Mus musculus Prr5l Proline-rich protein 5-like

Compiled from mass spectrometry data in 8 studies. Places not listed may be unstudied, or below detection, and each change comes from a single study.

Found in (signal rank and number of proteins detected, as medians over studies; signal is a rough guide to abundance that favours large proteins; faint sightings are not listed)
- full-grown oocytes: #1400 of 4200 (1 study)
- oocytes: #2500 of 3700 (1 study)
- MII oocytes: #3000 of 5200 (2 studies, 2700 to 3300)
- late 1-cell embryo: #3000 of 5200 (2 studies, 2500 to 3500)

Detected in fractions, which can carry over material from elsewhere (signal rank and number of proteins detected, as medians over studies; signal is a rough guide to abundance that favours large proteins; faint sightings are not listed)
- brain and spinal cord, myelin: #300 of 4400 (1 study)

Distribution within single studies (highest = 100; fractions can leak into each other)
- late 1-cell embryo 100, late 2-cell embryo 97, MII oocytes 96, 4-cell embryo 76, down to blastocyst 23

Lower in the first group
- 4F mini-oocytes (day 21) vs in vivo fully grown oocytes — oocyte-like cells (mini-oocytes) induced in culture from mouse embryonic stem cells vs fully grown oocytes collected from ovaries of mice — quantified only in In vivo oocytes (n=3)
- 8F mini-oocytes (day 21) vs in vivo fully grown oocytes — oocyte-like cells (mini-oocytes) induced in culture from mouse embryonic stem cells vs fully grown oocytes collected from ovaries of mice — quantified only in In vivo oocytes (n=3)

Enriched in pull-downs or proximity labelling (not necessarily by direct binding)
- mTOR-OST pull-down vs wild-type untagged pull-down, both with IL-18 for 15 min — Strep-Tactin pull-downs from in vitro activated primary NK cells of mTOR-One-Strep-tag knock-in mice vs Strep-Tactin pull-downs from in vitro activated primary NK cells of wild-type mice (untagged control) — quantified only in mTOR IL-18 (n=3)

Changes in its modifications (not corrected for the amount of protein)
- S28 phosphorylation (A2AVJ5): etoposide (0.5 µM, 4 h) vs untreated — mouse embryonic stem cells grown in SILAC medium — 1.6x higher (n=2)
- S28 phosphorylation (A2AVJ5): Fgfr2 lacking exon 18 overexpression vs GFP — mouse NMuMG mammary epithelial cells stably expressing the indicated construct — quantified only in GFP control (n=4)